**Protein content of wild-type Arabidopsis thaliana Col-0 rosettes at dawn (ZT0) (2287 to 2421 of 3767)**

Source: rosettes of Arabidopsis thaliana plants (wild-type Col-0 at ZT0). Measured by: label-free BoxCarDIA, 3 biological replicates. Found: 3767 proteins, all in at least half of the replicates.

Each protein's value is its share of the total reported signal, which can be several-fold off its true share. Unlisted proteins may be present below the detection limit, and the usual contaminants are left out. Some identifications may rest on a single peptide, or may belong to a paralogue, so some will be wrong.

id,name,abundance (ppm),seen_in
AT3G19010,2-oxoglutarate (2OG) and Fe(II)-dependent oxygenase superfamily protein,25,3/3
SSL7,Protein STRICTOSIDINE SYNTHASE-LIKE 7,25,3/3
AT4G39960.1,Molecular chaperone Hsp40/DnaJ family protein,25,3/3
At3g13860,"Chaperonin CPN60-like 2, mitochondrial",25,3/3
PUR2,"Phosphoribosylamine--glycine ligase, chloroplastic",24,3/3
At1g77060,"Carboxyvinyl-carboxyphosphonate phosphorylmutase, chloroplastic",24,3/3
AT5G42070.1,hypothetical protein,24,3/3
PP2AB1,Serine/threonine protein phosphatase 2A 55 kDa regulatory subunit B alpha isoform,24,3/3
TRM112A,Multifunctional methyltransferase subunit TRM112 homolog A,24,3/3
LRR-RLK,Probable leucine-rich repeat receptor-like serine/threonine-protein kinase At3g14840,24,3/3
ADNT1,Mitochondrial adenine nucleotide transporter ADNT1,24,3/3
PAPP5,Serine/threonine-protein phosphatase 5,24,3/3
DXS,"1-deoxy-D-xylulose-5-phosphate synthase, chloroplastic",24,3/3
SRP14,Signal recognition particle 14 kDa protein,24,3/3
RPL5B,Large ribosomal subunit protein uL18y,24,3/3
TIM23-2,Mitochondrial import inner membrane translocase subunit TIM23-2,24,3/3
AT2G43180,Phosphoenolpyruvate carboxylase family protein,24,3/3
COG5,Conserved oligomeric Golgi complex subunit 5,24,3/3
PTAC5,"Protein disulfide isomerase pTAC5, chloroplastic",24,3/3
VIK,Serine/threonine-protein kinase VIK,24,3/3
AT2G32650,plastid transcriptionally active 18,24,3/3
GSH2,"Glutathione synthetase, chloroplastic",24,3/3
RBCX2,"Chaperonin-like RbcX protein 2, chloroplastic",24,3/3
AT3G62650.1,hypothetical protein,24,3/3
At5g42570,B-cell receptor-associated 31-like protein,24,3/3
At4g28740,LOW PSII ACCUMULATION-like protein,24,3/3
PUX10,Plant UBX domain-containing protein 10,24,3/3
NUCL1,Nucleolin 1,24,3/3
At5g38940,Germin-like protein subfamily 1 member 11,24,3/3
GET3D,"ATPase GET3D, chloroplastic",24,3/3
At5g25940,early nodulin-like protein,24,3/3
TRX5,Thioredoxin H5,24,3/3
PDC2,Pyruvate decarboxylase 2,24,3/3
At5g67630,P-loop containing nucleoside triphosphate hydrolases superfamily protein,24,3/3
AHL14,AT-hook motif nuclear-localized protein 14,24,3/3
At1g26550,FKBP-like peptidyl-prolyl cis-trans isomerase family protein,24,3/3
ATR1,NADPH--cytochrome P450 reductase 1,24,3/3
AT1G52730,Transducin/WD40 repeat-like superfamily protein,24,3/3
At5g48480,Uncharacterized protein At5g48480,24,3/3
At1g79720,Eukaryotic aspartyl protease family protein,24,3/3
IPUT1,Inositol phosphorylceramide glucuronosyltransferase 1,24,3/3
RNC1,"Ribonuclease III domain-containing protein RNC1, chloroplastic",24,3/3
CGR3,Probable pectin methylesterase CGR3,24,3/3
QPT,"Nicotinate-nucleotide pyrophosphorylase [carboxylating], chloroplastic",24,3/3
At2g29290,Tropinone reductase homolog At2g29290,24,3/3
At4g39280,"Phenylalanine--tRNA ligase alpha subunit, cytoplasmic",24,3/3
PSA2,"Protein PHOTOSYSTEM I ASSEMBLY 2, chloroplastic",24,3/3
AT2G35660.1,FAD/NAD(P)-binding oxidoreductase family protein,24,3/3
VLN4,Villin-4,24,3/3
AT5G20060,alpha/beta-Hydrolases superfamily protein,23,3/3
TATC,"Sec-independent protein translocase protein TATC, chloroplastic",23,3/3
PEX11B,Peroxisomal membrane protein 11B,23,3/3
NOP5-2,Probable nucleolar protein 5-2,23,3/3
RANBP1A,Ran-binding protein 1 homolog a,23,3/3
At4g39970,Haloacid dehalogenase-like hydrolase domain-containing protein At4g39970,23,3/3
RAE1,Protein RAE1,23,3/3
RANGAP1,RAN GTPase-activating protein 1,23,3/3
CP12-1,"Calvin cycle protein CP12-1, chloroplastic",23,3/3
LTA3,"Dihydrolipoyllysine-residue acetyltransferase component 1 of pyruvate dehydrogenase complex, mitochondrial",23,3/3
FREE1,Protein FREE1,23,3/3
JAL34,Jacalin-related lectin 34,23,3/3
At5g22620,Probable 2-carboxy-D-arabinitol-1-phosphatase,23,3/3
At5g57040,Lactoylglutathione lyase / glyoxalase I family protein,23,3/3
At5g38980,transmembrane protein,23,3/3
UPL2,E3 ubiquitin-protein ligase UPL2,23,3/3
HEL,Hevein-like preproprotein,23,3/3
GRF5,14-3-3-like protein GF14 upsilon,23,3/3
At2g18690,transmembrane protein,23,3/3
AT3G57220.1,Glycosyl transferase family 4 protein,23,3/3
SDH2-1/SDH2-2,"Succinate dehydrogenase [ubiquinone] iron-sulfur subunit 1, mitochondrial",23,3/3
FDH,3-ketoacyl-CoA synthase 10,23,3/3
HPAT1,Hydroxyproline O-arabinosyltransferase 1,23,3/3
AT2G28790,Pathogenesis-related thaumatin superfamily protein,23,3/3
At1g74640,alpha/beta-Hydrolases superfamily protein,23,3/3
STN7,"Serine/threonine-protein kinase STN7, chloroplastic",23,3/3
CYOP,Probable cytosolic oligopeptidase A,23,3/3
SPMS,Spermine synthase,23,3/3
AT1G51805.1,Leucine-rich repeat protein kinase family protein,23,3/3
At1g08880/At1g54690,Probable histone H2AXa,23,3/3
CPN60B3,"Chaperonin 60 subunit beta 3, chloroplastic",23,3/3
CIB22,NADH dehydrogenase [ubiquinone] 1 beta subcomplex subunit 9,23,3/3
At5g13980,Probable alpha-mannosidase At5g13980,23,3/3
DRT102,DNA damage-repair/toleration protein DRT102,23,3/3
At5g12110,Elongation factor 1-beta 1,22,3/3
LCY1,"Lycopene beta cyclase, chloroplastic",22,2/3
NHL12,NDR1/HIN1-like protein 12,22,3/3
AT5G60160.1,Zn-dependent exopeptidases superfamily protein,22,3/3
At5g16010,3-oxo-5-alpha-steroid 4-dehydrogenase family protein,22,3/3
GRXS12,"Monothiol glutaredoxin-S12, chloroplastic",22,3/3
MKK4/MKK5,Mitogen-activated protein kinase kinase 4,22,3/3
PDIL1-3,Protein disulfide isomerase-like 1-3,22,3/3
DRP2A,Dynamin-2A,22,3/3
RD29A,Low-temperature-induced 78 kDa protein,22,3/3
TIF3D1,Eukaryotic translation initiation factor 3 subunit D,22,3/3
PFD6,Prefoldin subunit 6,22,3/3
AT3G25150,Nuclear transport factor 2 (NTF2) family protein with RNA binding (RRM-RBD-RNP motifs) domain-containing protein,22,3/3
LPAT1,"1-acyl-sn-glycerol-3-phosphate acyltransferase LPAT1, chloroplastic",22,3/3
DEGP5,"Protease Do-like 5, chloroplastic",22,3/3
PME61,Probable pectinesterase/pectinesterase inhibitor 61,22,3/3
AT2G24420,DNA repair ATPase-like protein,22,3/3
AT2G26780,ARM repeat superfamily protein,22,3/3
SDP6,"Glycerol-3-phosphate dehydrogenase SDP6, mitochondrial",22,3/3
LYSA2,"Diaminopimelate decarboxylase 2, chloroplastic",22,3/3
At4g07390,Mannose-P-dolichol utilization defect 1 protein homolog 2,22,3/3
MIRO1,Mitochondrial Rho GTPase 1,22,3/3
ACX1,Peroxisomal acyl-coenzyme A oxidase 1,22,3/3
U1A,U1 small nuclear ribonucleoprotein A,22,3/3
PIP1-3,Aquaporin PIP1-3,22,3/3
HIPP39,Heavy metal-associated isoprenylated plant protein 39,22,3/3
PYD1,"Dihydropyrimidine dehydrogenase (NADP(+)), chloroplastic",22,3/3
AT1G30070,SGS domain-containing protein,22,3/3
At3g13410,2-C-methyl-D-erythritol 4-phosphate cytidylyltransferase,22,3/3
APR2,"5'-adenylylsulfate reductase 2, chloroplastic",22,3/3
AT2G35810,ureidoglycolate hydrolase,22,3/3
EXPB3,Expansin-B3,22,3/3
TOL1,TOM1-like protein 1,22,3/3
AT1G75460,ATP-dependent protease La (LON) domain protein,22,3/3
At1g33811,GDSL esterase/lipase At1g33811,22,3/3
VTE6,"Protein VTE6, chloroplastic",22,3/3
At4g24730,Manganese-dependent ADP-ribose/CDP-alcohol diphosphatase,22,3/3
CAX1,Vacuolar cation/proton exchanger 1,22,3/3
AP1M2,AP-1 complex subunit mu-2,21,3/3
TRPA1,Tryptophan synthase alpha chain,21,3/3
AT2G30720,Thioesterase/thiol ester dehydrase-isomerase superfamily protein,21,3/3
At4g24780,Probable pectate lyase 18,21,3/3
CHC2,Clathrin heavy chain 2,21,3/3
At5g64380,Inositol monophosphatase family protein,21,3/3
BRR2A,DExH-box ATP-dependent RNA helicase DExH12,21,3/3
PRP8A,Pre-mRNA-processing-splicing factor 8A,21,3/3
FSD2,"Superoxide dismutase [Fe] 2, chloroplastic",21,3/3
AT3G08947,ARM repeat superfamily protein,21,3/3
At5g18800,NADH dehydrogenase [ubiquinone] 1 alpha subcomplex subunit 8-B,21,3/3
BASS4,"Probable sodium/metabolite cotransporter BASS4, chloroplastic",21,3/3
PFP-BETA2,Pyrophosphate--fructose 6-phosphate 1-phosphotransferase subunit beta 2,21,3/3
MIK2,MDIS1-interacting receptor like kinase 2,21,3/3